## Homo sapiens PRTN3 Myeloblastin

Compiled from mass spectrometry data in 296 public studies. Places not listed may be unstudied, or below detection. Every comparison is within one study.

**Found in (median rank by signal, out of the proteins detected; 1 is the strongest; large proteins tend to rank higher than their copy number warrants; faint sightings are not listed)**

  pelvis bone marrow; rank 2 of 5500 (1 study)
  pelvis; rank 2 of 5400 (1 study)
  vertebra bone marrow; rank 4 of 5400 (1 study)
  skull bone marrow; rank 8 of 4300 (1 study)
  dental plaque (microbial community with Homo sapiens); rank 8 of 2500 (1 study)
  blood neutrophils; rank 16 of 3500 (10 studies, middle half 13 to 20)
  low-density neutrophils; rank 19 of 3200 (1 study)
  white blood cells; rank 16 of 2100 (2 studies, 11 to 20)
  vertebra; rank 30 of 5700 (1 study)
  skull; rank 32 of 4200 (2 studies, 12 to 53)
  vertebral bone marrow; rank 16 of 760 (1 study)
  leukocytes; rank 19 of 880 (1 study)
  neutrophils; rank 46 of 2900 (5 studies, 14 to 200)
  peripheral blood AML blasts; rank 64 of 5500 (1 study)
  MOLM-13 cells; rank 82 of 5800 (3 studies, 23 to 110)
  EOL-1 cells; rank 89 of 5900 (1 study)
  gingival crevicular fluid; rank 36 of 880 (1 study)
  bone marrow; rank 80 of 3800 (2 studies, 47 to 110)
  drain fluid; rank 61 of 1500 (1 study)
  PLB-985 cells; rank 120 of 5900 (1 study)
  gingival crevicular fluid (Homo sapiens with microbial community); rank 85 of 2500 (1 study)
  PL-21 cells; rank 150 of 5700 (1 study)
  surgical drain fluid; rank 92 of 1700 (1 study)
  kidney stone; rank 46 of 400 (1 study)
  vertebral bone; rank 45 of 360 (1 study)
  bronchoalveolar lavage fluid (Homo sapiens with Severe acute respiratory syndrome coronavirus 2); rank 67 of 720 (1 study)
  dental calculus (microbial community with Homo sapiens); rank 25 of 86 (6 studies, 19 to 31)
  feces; rank 68 of 610 (1 study)
  ML-2 cells; rank 210 of 5800 (1 study)
  head and neck squamous cell carcinoma tumor; rank 280 of 9200 (1 study)
  saliva (microbial community with Homo sapiens); rank 110 of 1200 (2 studies, 97 to 120)
  dental calculus; rank 19 of 40 (3 studies, 18 to 20)
  meninges; rank 180 of 3100 (1 study)
  SKM-1 cells; rank 260 of 6000 (1 study)
  feces (microbial community with Homo sapiens); rank 140 of 1600 (2 studies, 83 to 200)
  sputum; rank 110 of 960 (5 studies, 18 to 260)
  thrombus; rank 160 of 1800 (2 studies, 69 to 250)
  CD34+ bone marrow cells; rank 250 of 4100 (1 study)
  peripheral blood leukemia cells; rank 300 of 5600 (3 studies, 97 to 3000)
  AML cells; rank 350 of 6300 (2 studies, 300 to 400)
  saliva; rank 110 of 640 (14 studies, middle half 56 to 190)
  ocular surface; rank 200 of 1600 (1 study)
  MV4-11 cells; rank 410 of 6300 (6 studies, 48 to 870)
  wound fluid; rank 140 of 750 (1 study)
  stool; rank 100 of 370 (1 study)
  liver metastasis; rank 440 of 7000 (1 study)
  SIG-M5 cells; rank 430 of 5800 (1 study)
  peripheral blood mononuclear cells; rank 450 of 6300 (3 studies, 320 to 3500)
  abdominal aorta; rank 140 of 600 (1 study)
  3D intestinal model; rank 190 of 1100 (1 study)
  lung alveoli; rank 240 of 1700 (1 study)
  rectal cancer; rank 390 of 4000 (1 study)
  occipital artery; rank 400 of 4200 (1 study)
  bronchoalveolar lavage fluid; rank 250 of 1400 (4 studies, 120 to 360)
  acute myeloid leukemia cells; rank 440 of 4300 (1 study)
  synovial fluid; rank 150 of 490 (1 study)
  bone marrow leukemic blasts; rank 320 of 2200 (1 study)
  vagina (microbial community with Homo sapiens); rank 160 of 520 (1 study)
  umbilical cord blood; rank 340 of 2200 (1 study)
  cerebrospinal fluid (Homo sapiens with Streptococcus pneumoniae); rank 94 of 160 (1 study)
  mural thrombus; rank 320 of 1700 (1 study)
  monocytes (Homo sapiens with Zika virus); rank 410 of 2800 (1 study)
  HL-60 cells; rank 480 of 3800 (5 studies, 110 to 1800)
  temporal artery; rank 590 of 4200 (1 study)
  intervertebral disc (Homo sapiens with Mycobacterium tuberculosis); rank 340 of 1400 (1 study)
  monocytes; rank 510 of 2900 (4 studies, 210 to 1500)
  blood plasma (Homo sapiens with Severe acute respiratory syndrome coronavirus 2); rank 160 of 290 (1 study)
  bile duct; rank 650 of 4600 (1 study)
  peripheral blood leukocytes; rank 660 of 4100 (1 study)
  cerebral thrombus; rank 240 of 530 (1 study)
  colorectal tumor; rank 690 of 4000 (5 studies, 190 to 970)
  intervertebral disc; rank 400 of 1400 (1 study)
  3D intestinal model (Homo sapiens with Entamoeba histolytica); rank 390 of 1200 (1 study)
  AML blasts; rank 880 of 5800 (2 studies, 630 to 1100)
  nasal secretions; rank 440 of 1400 (1 study)
  stratum corneum; rank 710 of 3500 (1 study)
  urine; rank 560 of 2000 (5 studies, 260 to 1300)
  exocrine pancreas; rank 1100 of 6700 (1 study)
  sonicate fluid; rank 600 of 1900 (2 studies, 540 to 660)
  spleen; rank 790 of 3200 (1 study)
  THP-1 cells; rank 1000 of 5000 (14 studies, middle half 600 to 1200)
  mobilized peripheral blood CD34+ cells; rank 1300 of 8300 (1 study)
  pancreatic tumor; rank 1000 of 5100 (4 studies, 470 to 3000)
  blood serum; rank 340 of 510 (2 studies, 310 to 370)
  oral squamous cell carcinoma; rank 1000 of 4600 (1 study)
  mature scar; rank 560 of 1400 (1 study)
  leukemic stem/progenitor cells; rank 1300 of 7800 (1 study)
  subcutaneous adipose tissue; rank 970 of 3900 (3 studies, 870 to 2100)
  bile; rank 710 of 2000 (2 studies, 560 to 860)
  stool microbiome (microbial community with Homo sapiens); rank 430 of 720 (1 study)
  amniotic fluid; rank 670 of 1700 (2 studies, 580 to 760)
  outer annulus fibrosus; rank 630 of 1500 (1 study)
  fibroblastic foci; rank 600 of 1300 (1 study)
  lung; rank 980 of 3200 (8 studies, middle half 520 to 1400)
  CD34+ hematopoietic stem/progenitor cells; rank 1400 of 7000 (1 study)
  carotid atherosclerotic plaque; rank 1200 of 4400 (1 study)
  trigeminal ganglion; rank 850 of 2300 (1 study)
  CD8+ T cells; rank 920 of 2600 (1 study)
  breast; rank 1600 of 7300 (1 study)
  Kasumi-1 cells; rank 1200 of 4500 (3 studies, 180 to 1600)
  tear fluid and conjunctival cells; rank 610 of 1100 (1 study)
  bone marrow plasma cells; rank 1300 of 4900 (2 studies, 280 to 2300)
  myocardium; rank 990 of 2800 (1 study)
  metastatic pancreatic ductal adenocarcinoma tumor; rank 1600 of 7000 (1 study)
  tumor interstitial fluid; rank 890 of 2200 (1 study)
  seminal plasma; rank 530 of 780 (1 study)
  colon submucosa/wall; rank 1100 of 3000 (1 study)
  pancreatic tumor stroma; rank 860 of 1900 (1 study)
  skin; rank 1300 of 4100 (4 studies, 230 to 2100)
  blood; rank 1200 of 3400 (1 study)
  intestine; rank 970 of 2200 (1 study)
  uterine fluid; rank 1000 of 2400 (1 study)
  OCI-AML3 cells; rank 1500 of 5100 (2 studies, 1200 to 1900)
  tear fluid; rank 1100 of 2400 (5 studies, 560 to 1200)
  adrenal medulla; rank 1100 of 2400 (1 study)
  endometrium; rank 1400 of 4000 (1 study)
  melanoma; rank 1800 of 6100 (2 studies, 1000 to 2500)
  intermediate monocytes; rank 1500 of 4100 (1 study)
  NB4 cells; rank 1600 of 4900 (2 studies, 1100 to 2100)
  U937 cells; rank 1600 of 4600 (4 studies, 880 to 2600)
  pancreatic tumor epithelium; rank 1300 of 3200 (1 study)
  monocyte-derived dendritic cells; rank 1100 of 2100 (1 study)
  upper respiratory tract swabs (Homo sapiens with Severe acute respiratory syndrome coronavirus 2); rank 810 of 1200 (1 study)
  liver; rank 1600 of 4800 (18 studies, middle half 1100 to 2700)
  tonsil; rank 1700 of 5000 (1 study)
  THP-1 macrophages; rank 1700 of 4900 (3 studies, 1300 to 3300)
  thoracic aorta; rank 2100 of 6800 (1 study)
  urinary bladder; rank 1700 of 4600 (1 study)
  gastric tumor tissue; rank 990 of 1500 (1 study)
  Mono-Mac-6 cells; rank 2000 of 6000 (1 study)
  lung tumor; rank 2000 of 5700 (4 studies, 1100 to 2200)
  3D bone model; rank 1500 of 3300 (1 study)
  THP-1 cells (Homo sapiens with Semliki Forest virus); rank 1900 of 4900 (1 study)
  brain; rank 2100 of 5500 (2 studies, 1800 to 2400)
  esophagus; rank 2200 of 5900 (2 studies, 440 to 4000)
  visceral adipose tissue; rank 1400 of 2500 (1 study)
  medulloblastoma; rank 2700 of 8200 (1 study)
  medulloblastoma tumor; rank 2700 of 8300 (1 study)
  ovarian tumor; rank 2700 of 7700 (2 studies, 1600 to 3700)
  pancreatic stroma; rank 2300 of 5300 (1 study)
  U1 cells (Homo sapiens with Human immunodeficiency virus 1); rank 2600 of 6400 (1 study)
  craniopharyngioma; rank 1900 of 3600 (1 study)
  Burkitt lymphoma tumor; rank 2200 of 4900 (1 study)
  kidney; rank 1900 of 3200 (5 studies, 97 to 4200)
  skeletal muscle; rank 2400 of 4700 (3 studies, 900 to 2500)
  pleura; rank 2600 of 5500 (1 study)
  sperm; rank 2900 of 6300 (2 studies, 2400 to 3400)
  thyroid gland; rank 2400 of 4100 (2 studies, 2000 to 2800)
  heart; rank 2400 of 4200 (1 study)
  MM6 cells; rank 2900 of 5900 (1 study)
  cerebral cortex; rank 2900 of 5500 (1 study)
  left ventricle; rank 2700 of 4700 (4 studies, 2300 to 3600)
  hepatocytes; rank 2700 of 4500 (1 study)
  femoral artery; rank 2500 of 3600 (1 study)
  MUTZ-3 cells; rank 2600 of 4200 (1 study)
  exocrine pancreas parenchyma; rank 3200 of 5900 (1 study)
  colorectal adenoma; rank 3100 of 5200 (2 studies, 2500 to 3600)
  substantia nigra; rank 3100 of 5200 (1 study)
  OCI-AML2 cells; rank 3500 of 6100 (1 study)
  pancreas; rank 3600 of 6400 (3 studies, 3100 to 4100)
  heart left ventricle; rank 4000 of 6800 (2 studies, 3000 to 5000)
  pancreatic islets; rank 4500 of 6900 (1 study)

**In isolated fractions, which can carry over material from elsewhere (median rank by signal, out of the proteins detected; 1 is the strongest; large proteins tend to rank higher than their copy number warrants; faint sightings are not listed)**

  THP-1 cells, culture medium; rank 19 of 2000 (1 study)
  neutrophils, neutrophil extracellular traps; rank 15 of 640 (1 study)
  red blood cells, membrane vesicles; rank 40 of 410 (1 study)
  wound fluid, peptide fraction (<30 kDa filtrate); rank 67 of 840 (1 study)
  dental calculus, insoluble fraction (microbial community with Homo sapiens); rank 46 of 290 (1 study)
  salivary pellicle, 3-min pellicle; rank 56 of 350 (1 study)
  saliva, extracellular vesicles; rank 110 of 900 (2 studies, 74 to 140)
  lung, insoluble fraction; rank 160 of 1400 (1 study)
  red blood cells, membranes; rank 120 of 440 (1 study)
  3D bone model, culture medium; rank 300 of 2300 (1 study)
  neutrophils, cytosol; rank 290 of 1500 (1 study)
  MCF7 cells, extracellular vesicles; rank 440 of 2600 (1 study)
  lung, soluble fraction; rank 430 of 2300 (1 study)
  HL-60 cells, SMA-resistant membranes; rank 340 of 1400 (1 study)
  liver, low-speed pellet; rank 1100 of 3600 (1 study)

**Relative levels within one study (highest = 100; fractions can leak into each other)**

  Kupffer cells 100, hepatocytes 2
  EOL-1 cells 100, MOLM-13 cells 91, PLB-985 cells 79, PL-21 cells 74, down to KG-1 cells 1
  pelvis 100, vertebra 25, skull 14
  stromal vascular fraction 100, white adipose tissue 10, adipocytes 2
  NOMO-1 cells 100, K562 cells 2

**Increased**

  sorted CD14++CD16- classical blood monocytes of adults | ARDS vs healthy control | 9.6-fold (n=4)
  large extracellular vesicles isolated from blood plasma of healthy adults | 7 days storage vs immediate processing, citrate tube | 42-fold (n=3)
  low molecular weight protein fraction of human serum | gastric carcinoma after surgery vs healthy controls | 2.6-fold (n=13)
  low molecular weight protein fraction of human serum | after surgery vs before surgery in gastric carcinoma patients | 2-fold (n=13)
  serum of patients undergoing elective major surgery | end of surgery vs before surgery | 2.3-fold (n=20)
  serum of patients undergoing elective major surgery | first postoperative day vs before surgery | 2.4-fold (n=20)
  human carotid artery tissue | complicated lesion vs healthy artery | 63-fold (n=5)
  human carotid artery tissue | complicated lesion vs atheromatous plaque | 280-fold (n=5)
  colon tissue of patients with metastatic colorectal cancer | primary colorectal carcinoma vs normal adjacent mucosa | 3.5-fold (n=4)
  colon tissue from colorectal cancer patients | colorectal cancer tumor vs adjacent normal tissue | 5.5-fold (n=45)
  colon mucosa from surgical resections of humans | inflamed Crohn's disease vs non-IBD control | 50-fold (n=8)
  colorectal carcinoma tissue vs colorectal adenoma tissue | colorectal cancer vs adenoma | 2.6-fold (n=30)
  colorectal adenocarcinoma tissue of colorectal cancer patients vs colonic mucosa of colorectal cancer patients | colorectal adenocarcinoma vs matched benign colonic mucosa | 17-fold (n=15)
  pan-cytokeratin-positive keratinocytes laser-microdissected from FFPE skin biopsies of people | toxic epidermal necrolysis vs healthy skin | quantified only in TEN (n=5)
  CD34-positive hematopoietic stem cells from mobilized peripheral blood of healthy donors, expanded in vitro | 14 days on 2D polystyrene vs day 0 | 3.1-fold (n=4)
  CD34-positive hematopoietic stem cells from mobilized peripheral blood of healthy donors, expanded in vitro | 14 days on 3D PDMS scaffolds vs day 0 | 2.9-fold (n=4)
  human HL-60 acute myeloid leukemia cells | venetoclax-azacitidine resistant subline vs parental | 36-fold (n=4)
  infrarenal abdominal aorta tissue from human adults | aneurysm tissue without thrombus vs control aorta | 39-fold (n=5)
  intestinal biopsies (ileum or colon) from newly diagnosed, treatment-naive patients and healthy controls | Crohn's disease vs healthy control | 18-fold (n=67)
  formalin-fixed paraffin-embedded kidney transplant biopsies from patients | polyomavirus BK nephropathy vs stable graft function control | quantified only in BK nephropathy (n=5, technical repeats)
  whole saliva of adults aged 35-44 years | periodontitis vs periodontally healthy | 2.5-fold (n=17)
  whole saliva of adults aged 55-64 years | periodontitis vs periodontally healthy | 2.3-fold (n=15)
  skin biopsies of human volunteers | skin incision vs contralateral non-incised skin | 27-fold (n=21)
  full-thickness skin biopsies from leg wounds of healthy older adults | 2 days after wounding vs 1 day after wounding | 5.2-fold (n=14)
  full-thickness skin biopsies from leg wounds of healthy older adults | 7 days after wounding vs 1 day after wounding | 3.7-fold (n=14)
  sonicate fluid from arthroplasty components removed at revision surgery from people | periprosthetic joint infection vs non-infectious arthroplasty failure | 14-fold (n=24)
  postoperative abdominal drain fluid from patients after pancreatic surgery | postoperative leakage vs no leakage, day 3 after surgery | 3.7-fold (n=14)
  PMA-differentiated human THP-1 macrophages | MVA infection with cytosine arabinoside (12 h) vs mock-infected (12 h) | 1.4-fold (n=2)
  tissue-engineered human veins | reconditioning with whole blood vs decellularized | 6.3-fold (n=15)

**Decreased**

  adrenal gland tissue from children | adrenocortical tumour vs normal adrenal tissue | 3.1-fold (n=32)
  human acute myeloid leukaemia cells | TGS1 knockdown vs control shRNA | 1.9-fold (n=3)
  surgically resected breast tissue from patients with triple-negative breast cancer | triple-negative breast tumor vs matched adjacent non-tumor tissue | 4.7-fold (n=9)
  human HL-60 clone 15 cells | sodium butyrate (0.5 mM, 5 days) vs undifferentiated | 1.5-fold (n=4)
  human HL-60 clone 15 cells | sodium butyrate plus IL-5 (5 days) vs undifferentiated | 2-fold (n=4)
  liver tissue from patients with hepatocellular carcinoma | hepatocellular carcinoma tumor vs adjacent non-tumor tissue | 2.4-fold (n=124)
  fresh-frozen tumour tissue from patients with liver or bile duct cancers | hepatocellular carcinoma vs intrahepatic cholangiocarcinoma on normal liver | 23-fold (n=6)
  monocyte-derived myeloid cells from healthy human blood donors vs monocytes from healthy human blood donors | M1 macrophages vs monocytes | quantified only in Monocytes (n=3)
  human MOLM-14 acute myeloid leukemia cells | 100 nM crenolanib vs DMSO control | 1.5-fold (n=3)
  human MOLM-14 acute myeloid leukemia cells | crenolanib plus HPI-1 combination vs DMSO control | 1.7-fold (n=3)
  extracellular vesicles secreted by human MOLM-14 acute myeloid leukemia cells | 100 nM crenolanib vs DMSO control | 3.5-fold (n=3)
  extracellular vesicles secreted by human MOLM-14 acute myeloid leukemia cells | 10 nM crenolanib plus 50 nM HPI-1 vs DMSO control | 2.7-fold (n=3)
  erythrocyte membrane vesicles extruded from ghosts of human donor erythrocytes | blood frozen at -80 °C for 21 days vs fresh, extruded vesicles | 16-fold (n=3)
  erythrocyte membrane vesicles from human donor erythrocytes, purified by ultracentrifugation on a citrate cushion | blood frozen at -80 °C for 21 days vs fresh, ultracentrifuged vesicles | 13-fold (n=3)
  saliva of adults with stage III grade C periodontitis | 6 months after non-surgical periodontal treatment vs before treatment | 1.7-fold (n=10)
  undifferentiated human THP-1 monocytic cells | 20 nm ammonium gold nanoparticles (15 µg/mL, 24 h) vs untreated | 2.2-fold (n=3)
  human THP-1 cells | Semliki Forest virus infection vs mock | 2.3-fold (n=4)
  human U1 promonocytic cells latently infected with HIV-1 | prostratin vs untreated | 4-fold (n=3)
  human U1 promonocytic cells latently infected with HIV-1 | DON vs untreated | 2.7-fold (n=3)
  human U1 promonocytic cells latently infected with HIV-1 | DON plus prostratin vs untreated | 2.9-fold (n=3)
  decalcified lumbar vertebral cancellous bone from human cadavers | osteoblastic vs osteolytic prostate cancer bone metastasis | 11-fold (n=14)

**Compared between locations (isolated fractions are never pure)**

  Homo sapiens | primary adipocytes vs stromal vascular fraction | 39-fold lower (n=7)
  archival FFPE triple-negative breast cancer tissue, laser-microdissected cellular neighborhoods | immune-enriched vs tumor-enriched cellular neighborhood | 11-fold higher (n=4)
  cortical brain tissue of healthy adult humans | isolated cerebral vessels vs bulk cortical tissue | 9.1-fold higher (n=4)
  Homo sapiens | liver sinusoidal endothelial cells vs hepatocytes | quantified only in Hepatocytes (n=3)
  Homo sapiens | low-density vs normal-density neutrophils, both from G-CSF-treated donors | 1.8-fold lower (n=6)
  Homo sapiens | skull vs pelvis | 6.7-fold lower (n=15)
  Homo sapiens | skull vs vertebra | 1.8-fold lower (n=15)
  Homo sapiens | synovial fluid vs blood plasma | 5.9-fold higher (n=9)
  Homo sapiens | whole adipose tissue vs stromal vascular fraction | 8.2-fold lower (n=7)